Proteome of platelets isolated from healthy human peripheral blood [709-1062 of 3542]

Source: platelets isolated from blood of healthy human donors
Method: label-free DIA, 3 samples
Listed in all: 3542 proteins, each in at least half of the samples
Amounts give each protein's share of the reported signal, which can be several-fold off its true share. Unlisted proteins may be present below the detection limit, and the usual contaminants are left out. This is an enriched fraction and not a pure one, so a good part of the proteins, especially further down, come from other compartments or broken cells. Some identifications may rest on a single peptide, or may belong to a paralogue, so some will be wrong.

UFM1: 100 ppm, usual location: nucleus and cytoplasm
MAPK1IP1L: 100 ppm
P0DOX8, Immunoglobulin lambda-1 light chain: 100 ppm, usual location: secreted and cell membrane
NACA: 100 ppm, usual location: cytoplasm and nucleus
RILPL2: 100 ppm, usual location: cytoplasm and cytosol
NDUFB8: 100 ppm, usual location: mitochondrion
GRK6: 100 ppm, usual location: membrane
RAB3C: 100 ppm, usual location: cell membrane
AMBP: 100 ppm, usual location: secreted and endoplasmic reticulum
PSMB7: 99 ppm, usual location: cytoplasm and nucleus
ANK1: 99 ppm, usual location: cytoplasm and cytoskeleton
SH3BGRL2: 99 ppm, usual location: nucleus
RAB8B: 98 ppm, usual location: cell membrane and cytoplasmic vesicle
PLEKHO2: 98 ppm
ITGAV: 98 ppm, usual location: cell membrane and cell junction
ACOT13: 98 ppm, usual location: cytoplasm and cytosol
PGRMC2: 97 ppm, usual location: membrane and nucleus
MICU3: 97 ppm, usual location: mitochondrion
LYPLA2: 97 ppm, usual location: cytoplasm
PIK3CG: 97 ppm, usual location: cytoplasm and cell membrane
PRDX3: 96 ppm, usual location: mitochondrion and cytoplasm
TXNDC5: 96 ppm, usual location: endoplasmic reticulum
ARHGAP17: 96 ppm, usual location: membrane and cytoplasm
LAMTOR2: 95 ppm, usual location: late endosome membrane and lysosome
CD109: 95 ppm, usual location: cell membrane
DOK3: 95 ppm, usual location: cytoplasm and cell membrane
SYTL4: 95 ppm, usual location: membrane and cell membrane
UQCRFS1: 95 ppm, usual location: mitochondrion
ABCF1: 95 ppm, usual location: cytoplasm and nucleus
AP2M1: 95 ppm, usual location: cell membrane and membrane
SSR4: 94 ppm, usual location: endoplasmic reticulum
TBXAS1: 94 ppm, usual location: endoplasmic reticulum
DDB1: 94 ppm, usual location: cytoplasm and nucleus
ADISSP: 94 ppm, usual location: secreted
ZFPL1: 94 ppm, usual location: Golgi
ZZEF1: 93 ppm
C2orf88: 93 ppm, usual location: cell membrane
BROX: 93 ppm, usual location: nucleus
NAPG: 93 ppm, usual location: membrane and Golgi
EML2: 93 ppm, usual location: cytoplasm and cytoskeleton
NAGK: 93 ppm
PHB2: 93 ppm, usual location: mitochondrion and cytoplasm
RPN1: 92 ppm, usual location: endoplasmic reticulum and melanosome
GOT1: 92 ppm, usual location: cytoplasm
APOOL: 92 ppm, usual location: mitochondrion
PCCA: 92 ppm, usual location: mitochondrion
ACTG1: 92 ppm, usual location: cytoplasm and cytoskeleton
ORM2: 92 ppm, usual location: secreted
HSD17B12: 92 ppm, usual location: endoplasmic reticulum
LBP: 92 ppm, usual location: secreted and cytoplasmic granule membrane
UBE2V1: 92 ppm, usual location: nucleus
RGS19: 91 ppm, usual location: membrane
PSMC2: 91 ppm, usual location: cytoplasm
OXCT1: 91 ppm, usual location: mitochondrion
COX6B1: 91 ppm, usual location: mitochondrion
ARL8A: 91 ppm, usual location: late endosome membrane and lysosome
CLIP1: 91 ppm, usual location: cytoplasm and cytoskeleton
TRAPPC1: 90 ppm, usual location: Golgi and endoplasmic reticulum
VAT1: 90 ppm, usual location: cytoplasm and mitochondrion
TUBB2A/TUBB2B: 90 ppm, usual location: cytoplasm and cytoskeleton
DUSP3: 90 ppm, usual location: nucleus and cytoplasm
UNC13D: 89 ppm, usual location: cytoplasm and membrane
ACY1: 89 ppm, usual location: cytoplasm
MYG1: 89 ppm, usual location: nucleus and nucleoplasm
CHORDC1: 89 ppm
FKBP2: 89 ppm, usual location: endoplasmic reticulum
TIMM50: 88 ppm, usual location: mitochondrion and nucleus
SARG: 88 ppm, usual location: cytoplasm
PLIN3: 88 ppm, usual location: lipid droplet and endosome membrane
HLA-H: 88 ppm, usual location: cell membrane
NME1: 88 ppm, usual location: cytoplasm and nucleus
PSMC5: 88 ppm, usual location: cytoplasm and nucleus
PTPA: 87 ppm, usual location: cytoplasm and nucleus
PTPN1: 87 ppm, usual location: endoplasmic reticulum
GP6: 87 ppm, usual location: cell membrane
PSMB2: 87 ppm, usual location: cytoplasm and nucleus
FAH: 87 ppm
DLST: 87 ppm, usual location: mitochondrion and nucleus
RAB11FIP3: 87 ppm, usual location: endosome membrane and recycling endosome membrane
ESD: 87 ppm, usual location: cytoplasm and cytoplasmic vesicle
CAST: 86 ppm
SYK: 86 ppm, usual location: cell membrane and cytoplasm
S100A6: 86 ppm, usual location: nucleus and cytoplasm
APOE: 85 ppm, usual location: secreted and extracellular space
PRKG1: 85 ppm, usual location: cytoplasm
PCSK6: 85 ppm, usual location: secreted and endoplasmic reticulum
IRAK4: 85 ppm, usual location: cytoplasm
RTN4: 84 ppm, usual location: endoplasmic reticulum and cell membrane
DOCK8: 84 ppm, usual location: cytoplasm and cell membrane
ARHGAP1: 84 ppm, usual location: cytoplasm
GSTM3: 84 ppm, usual location: cytoplasm
NIT1: 84 ppm, usual location: mitochondrion and cytoplasm
ATG5: 84 ppm, usual location: cytoplasm and preautophagosomal structure membrane
MANF: 84 ppm, usual location: secreted and endoplasmic reticulum
MOB4: 84 ppm, usual location: cytoplasm and perinuclear region
SNX24: 83 ppm, usual location: cytoplasmic vesicle membrane
RPLP2: 83 ppm
GOT2: 83 ppm, usual location: mitochondrion and cell membrane
NSUN5P1/NSUN5P2: 83 ppm
PSMD2: 83 ppm
ARF1: 83 ppm, usual location: Golgi and synapse
NDUFB7: 83 ppm, usual location: mitochondrion
CYCS: 83 ppm, usual location: mitochondrion
CD84: 83 ppm, usual location: cell membrane
SNX1: 83 ppm, usual location: endosome membrane and Golgi
TFAM: 83 ppm, usual location: mitochondrion
ALG10/ALG10B: 82 ppm, usual location: endoplasmic reticulum
ACOT1: 82 ppm, usual location: cytoplasm and cytosol
KIF2A: 82 ppm, usual location: cytoplasm and cytoskeleton
VPS4B: 82 ppm, usual location: late endosome membrane
VPS28: 82 ppm, usual location: cell membrane and late endosome membrane
TAP2: 82 ppm, usual location: endoplasmic reticulum
PPP1R12A: 82 ppm, usual location: cytoplasm and cytoskeleton
NARS1: 82 ppm, usual location: cytoplasm
CUTA: 82 ppm
PDK3: 82 ppm, usual location: mitochondrion
PCCB: 81 ppm, usual location: mitochondrion
NDUFA8: 81 ppm, usual location: mitochondrion
F2: 81 ppm, usual location: secreted and extracellular space
TMT1A: 81 ppm, usual location: lipid droplet and endoplasmic reticulum
HSPA4L: 81 ppm, usual location: cytoplasm and nucleus
PSMD9: 81 ppm
WASF2: 81 ppm, usual location: cytoplasm and cytoskeleton
ENO2: 81 ppm, usual location: cytoplasm and cell membrane
ATP6V0D1: 81 ppm, usual location: membrane and lysosome
SERPINB6: 80 ppm, usual location: cytoplasm
PRPS2: 80 ppm
BANF1: 80 ppm, usual location: nucleus and chromosome
ETFB: 80 ppm, usual location: mitochondrion
PTPN23: 80 ppm, usual location: nucleus and cytoplasm
ACP2: 80 ppm, usual location: lysosome
RPS12: 80 ppm, usual location: cytoplasm and nucleus
RAB21: 80 ppm, usual location: endoplasmic reticulum and Golgi
TTN: 80 ppm, usual location: cytoplasm and nucleus
PFKP: 79 ppm, usual location: cytoplasm
MACF1: 79 ppm, usual location: cytoplasm and cytoskeleton
TMEM126A: 79 ppm, usual location: mitochondrion
SMAD2: 79 ppm, usual location: cytoplasm and nucleus
ARF6: 79 ppm, usual location: cytoplasm and cytosol
ATP5F1D: 78 ppm, usual location: mitochondrion
ARFGEF1: 78 ppm, usual location: cytoplasm and perinuclear region
APOO: 78 ppm, usual location: mitochondrion and secreted
PLA2G4A: 78 ppm, usual location: cytoplasm and Golgi
SDHB: 78 ppm, usual location: mitochondrion
CYRIB: 78 ppm, usual location: membrane and mitochondrion
DSTN: 78 ppm
PPCS: 78 ppm
CFB: 78 ppm, usual location: secreted and cell surface
KALRN: 78 ppm, usual location: cytoplasm and cytoskeleton
RO60: 78 ppm, usual location: cytoplasm
BAX: 77 ppm, usual location: mitochondrion and cytoplasm
TPT1: 77 ppm, usual location: cytoplasm
MMAB: 77 ppm, usual location: mitochondrion
GNS: 77 ppm, usual location: lysosome
CFHR1: 77 ppm, usual location: secreted
CIAO2A: 76 ppm, usual location: cytoplasm
MYO1C: 76 ppm, usual location: cytoplasm and nucleus
SRC: 76 ppm, usual location: cell membrane and mitochondrion
ECM1: 76 ppm, usual location: secreted and extracellular space
SQOR: 76 ppm, usual location: mitochondrion
ATP5PO: 76 ppm, usual location: mitochondrion
WARS1: 76 ppm, usual location: cytoplasm
LY6G6F: 75 ppm, usual location: cell membrane
TXNRD1: 75 ppm, usual location: cytoplasm and nucleus
MTHFD1: 75 ppm, usual location: cytoplasm
EFEMP1: 75 ppm, usual location: secreted and extracellular space
SORT1: 75 ppm, usual location: Golgi and endosome membrane
GPX4: 75 ppm, usual location: mitochondrion and cytoplasm
HSPA4: 75 ppm, usual location: cytoplasm
CMIP: 75 ppm, usual location: nucleus and cytoplasm
ACSL5: 75 ppm, usual location: mitochondrion and endoplasmic reticulum
HNRNPF: 75 ppm, usual location: nucleus and nucleoplasm
PPP1CA: 74 ppm, usual location: cytoplasm and nucleus
LANCL1: 74 ppm, usual location: cytoplasm and cell membrane
DYNLRB1: 74 ppm, usual location: cytoplasm and cytoskeleton
LSM3: 74 ppm, usual location: nucleus
CZIB: 74 ppm
RECK: 73 ppm, usual location: cell membrane
VPS33B: 73 ppm, usual location: late endosome membrane and lysosome
ACSS2: 73 ppm, usual location: cytoplasm and cytosol
VIM: 73 ppm, usual location: cytoplasm and cytoskeleton
PYGB: 73 ppm
SLC25A5: 73 ppm, usual location: mitochondrion and membrane
ASAH1: 73 ppm, usual location: lysosome and secreted
PLP2: 73 ppm, usual location: membrane
MAPK14: 73 ppm, usual location: cytoplasm and nucleus
EPS15L1: 73 ppm, usual location: cell membrane and nucleus
AP1G2: 73 ppm, usual location: Golgi and cytoplasmic vesicle membrane
MYADM: 72 ppm, usual location: membrane
SAMD14: 72 ppm
SGTA: 72 ppm, usual location: cytoplasm and nucleus
GATM: 72 ppm, usual location: mitochondrion and cytoplasm
DCTN1: 72 ppm, usual location: cytoplasm and cytoskeleton
CDC37: 72 ppm, usual location: cytoplasm
NFKBIB: 72 ppm, usual location: cytoplasm and nucleus
ANXA6: 72 ppm, usual location: cytoplasm and melanosome
PDK1: 71 ppm, usual location: mitochondrion
RAB38: 71 ppm, usual location: cell membrane and melanosome
TBCA: 71 ppm, usual location: cytoplasm and cytoskeleton
TAOK1: 71 ppm, usual location: cytoplasm
HDHD3: 71 ppm
RAB32: 71 ppm, usual location: mitochondrion and cytoplasmic vesicle
UGGT1: 71 ppm, usual location: endoplasmic reticulum
TMED5: 70 ppm, usual location: endoplasmic reticulum and Golgi
CHMP1B: 70 ppm, usual location: cytoplasm and cytosol
CRYL1: 70 ppm, usual location: cytoplasm
GNB5: 70 ppm, usual location: membrane
SLC25A20: 70 ppm, usual location: mitochondrion
STX5: 70 ppm, usual location: endoplasmic reticulum and Golgi
MYDGF: 70 ppm, usual location: secreted and endoplasmic reticulum
PBDC1: 70 ppm
TSPAN14: 70 ppm, usual location: cell membrane
ACO1: 69 ppm, usual location: cytoplasm and cytosol
ASAP2: 69 ppm, usual location: cytoplasm and Golgi
CCS: 69 ppm, usual location: cytoplasm
DENND3: 69 ppm, usual location: cytoplasm
GNAZ: 69 ppm, usual location: membrane
SSBP1: 69 ppm, usual location: mitochondrion
UQCRC1: 69 ppm, usual location: mitochondrion
INPP4B: 69 ppm
SLA2: 69 ppm, usual location: cytoplasm and cell membrane
FARSB: 69 ppm, usual location: cytoplasm
ATP5F1C: 69 ppm, usual location: mitochondrion
GCSH: 69 ppm, usual location: mitochondrion
NMNAT3: 69 ppm, usual location: mitochondrion
ARG1: 69 ppm, usual location: cytoplasm and cytoplasmic granule
UQCRB: 69 ppm, usual location: mitochondrion
NENF: 69 ppm, usual location: secreted and extracellular space
C4BPA: 68 ppm, usual location: secreted
PLEKHF2: 68 ppm, usual location: early endosome membrane and endoplasmic reticulum
ARHGEF12: 68 ppm, usual location: cytoplasm and membrane
UBE2O: 68 ppm, usual location: cytoplasm and nucleus
NDUFA2: 68 ppm, usual location: mitochondrion
PLCB3: 68 ppm, usual location: cytoplasm and membrane
MICAL1: 68 ppm, usual location: cytoplasm and cytoskeleton
STRN: 68 ppm, usual location: cytoplasm and membrane
ARPC1A: 68 ppm, usual location: cytoplasm and cytoskeleton
NDUFB9: 68 ppm, usual location: mitochondrion
MAIP1: 68 ppm, usual location: mitochondrion
ACSS1: 68 ppm, usual location: mitochondrion
VTI1A: 68 ppm, usual location: cytoplasmic vesicle and Golgi
PDHA1: 68 ppm, usual location: mitochondrion
SNX2: 67 ppm, usual location: early endosome membrane and cell projection
UBE2I: 67 ppm, usual location: nucleus and cytoplasm
COPB2: 67 ppm, usual location: cytoplasm and cytosol
GLOD4: 67 ppm, usual location: mitochondrion
KPNA6: 67 ppm
UBASH3B: 67 ppm, usual location: cytoplasm and nucleus
SERPING1: 67 ppm, usual location: secreted
TNS1: 67 ppm, usual location: cell surface and cell junction
CYC1: 67 ppm, usual location: mitochondrion
ELAVL1: 67 ppm, usual location: cytoplasm and nucleus
EIF3F: 66 ppm, usual location: cytoplasm
NDUFA13: 66 ppm, usual location: mitochondrion and nucleus
C11orf54: 66 ppm, usual location: nucleus and cytoplasm
CYB5B: 66 ppm, usual location: mitochondrion
DTNBP1: 66 ppm, usual location: cytoplasm and cytoplasmic vesicle membrane
DOCK11: 66 ppm
NEK9: 66 ppm, usual location: cytoplasm and nucleus
RPSA: 66 ppm, usual location: cell membrane and cytoplasm
MOB2: 66 ppm, usual location: nucleus and cytoplasm
NDUFS1: 66 ppm, usual location: mitochondrion
TIPRL: 66 ppm, usual location: cytoplasm
ABHD11: 66 ppm, usual location: mitochondrion
RAD23B: 66 ppm, usual location: nucleus and cytoplasm
MAT2B: 66 ppm
ABCC1: 66 ppm, usual location: cell membrane and basolateral cell membrane
FAM98A: 65 ppm
SMAP2: 65 ppm, usual location: cytoplasm
ADPRH: 65 ppm
TMEM50A: 65 ppm, usual location: membrane
PON2: 65 ppm, usual location: membrane
SLC27A4: 65 ppm, usual location: endoplasmic reticulum
ATP6V1B2: 65 ppm, usual location: apical cell membrane and melanosome
ARFGAP2: 65 ppm, usual location: cytoplasm and Golgi
LNPK: 65 ppm, usual location: endoplasmic reticulum
BLOC1S5: 65 ppm
SMYD3: 65 ppm, usual location: cytoplasm and nucleus
UBE2K: 65 ppm, usual location: cytoplasm
STRN3: 65 ppm, usual location: cytoplasm and membrane
PNKD: 64 ppm, usual location: cell membrane and mitochondrion
FKBP15: 64 ppm, usual location: cytoplasm and cell projection
ECI1: 64 ppm, usual location: mitochondrion
PDIA5: 64 ppm, usual location: endoplasmic reticulum
ROCK1: 64 ppm, usual location: cytoplasm and cytoskeleton
RPTOR: 64 ppm, usual location: lysosome and cytoplasm
VAMP8: 64 ppm, usual location: lysosome and early endosome membrane
ABCE1: 64 ppm, usual location: cytoplasm and mitochondrion
ALDH9A1: 64 ppm, usual location: cytoplasm and cytosol
TGFB1I1: 64 ppm, usual location: cell junction and focal adhesion
PITHD1: 63 ppm, usual location: cytoplasm
PPP5C: 63 ppm, usual location: nucleus and cytoplasm
COPZ1: 63 ppm, usual location: cytoplasm and Golgi
PFDN1: 63 ppm
PFDN2: 63 ppm, usual location: nucleus and cytoplasm
DAB2: 63 ppm, usual location: cytoplasm and cytoplasmic vesicle
IDE: 63 ppm, usual location: cytoplasm and cytosol
ARL8B: 63 ppm, usual location: late endosome membrane and lysosome
FUT8: 63 ppm, usual location: Golgi
HINT2: 63 ppm, usual location: mitochondrion
NAPRT: 63 ppm, usual location: cytoplasm and cytosol
RPS18: 63 ppm, usual location: cytoplasm
ABCB6: 62 ppm, usual location: cell membrane and mitochondrion
RAB8A: 62 ppm, usual location: cell membrane and Golgi
SUSD3: 62 ppm, usual location: cell membrane
C4A: 62 ppm, usual location: secreted and synapse
ANO6: 62 ppm, usual location: cell membrane
AKT2: 62 ppm, usual location: cytoplasm and nucleus
P2RX1: 62 ppm, usual location: cell membrane
EIF3CL/EIF3C: 62 ppm, usual location: cytoplasm
DCTN3: 62 ppm, usual location: cytoplasm and cytoskeleton
CPVL: 62 ppm
LGALS3BP: 62 ppm, usual location: secreted and extracellular space
PPP3CA: 61 ppm, usual location: cytoplasm and cell membrane
ATP5MK: 61 ppm, usual location: mitochondrion
M6PR: 61 ppm, usual location: lysosome
CSNK2B: 61 ppm, usual location: nucleus
PSMD3: 61 ppm
ACAA2: 61 ppm, usual location: mitochondrion
BORCS8: 61 ppm, usual location: lysosome
CLASP2: 61 ppm, usual location: cytoplasm and cytoskeleton
PHAF1: 61 ppm, usual location: cytoplasm and preautophagosomal structure
ECH1: 60 ppm, usual location: mitochondrion and peroxisome
TWSG1: 60 ppm, usual location: secreted
PPM1A: 60 ppm, usual location: nucleus and cytoplasm
PPIH: 60 ppm, usual location: nucleus and cytoplasm
RELA: 60 ppm, usual location: nucleus and cytoplasm
ITGA5: 60 ppm, usual location: cell membrane and cell junction
IPO9: 60 ppm, usual location: cytoplasm and nucleus
TMED8: 60 ppm
TRAPPC3: 60 ppm, usual location: Golgi and endoplasmic reticulum
DLD: 60 ppm, usual location: mitochondrion and nucleus
LCP1: 60 ppm, usual location: cytoplasm and cytoskeleton
AK2: 60 ppm, usual location: mitochondrion
IPO5: 60 ppm, usual location: cytoplasm and nucleus
PRUNE1: 60 ppm, usual location: cytoplasm and nucleus
HEXB: 59 ppm, usual location: lysosome and cytoplasmic vesicle
TRAP1: 59 ppm, usual location: mitochondrion
ORM1: 59 ppm, usual location: secreted
RHOF: 59 ppm, usual location: cell membrane and cytoplasm
LYZ: 59 ppm, usual location: secreted
FHIP2A: 59 ppm
HSD17B10: 59 ppm, usual location: mitochondrion
ARHGAP18: 59 ppm, usual location: cytoplasm
VTA1: 59 ppm, usual location: cytoplasm and endosome membrane
ALDOC: 59 ppm
TMED7: 59 ppm, usual location: endoplasmic reticulum and Golgi
SLC9A9: 59 ppm, usual location: late endosome membrane and early endosome membrane
TSC22D1: 59 ppm, usual location: cytoplasm and nucleus
KLC1: 59 ppm, usual location: cell projection and growth cone
CCDC6: 59 ppm, usual location: cytoplasm and cytoskeleton
UROD: 58 ppm, usual location: cytoplasm and cytosol
SFXN1: 58 ppm, usual location: mitochondrion
LTA4H: 58 ppm, usual location: cytoplasm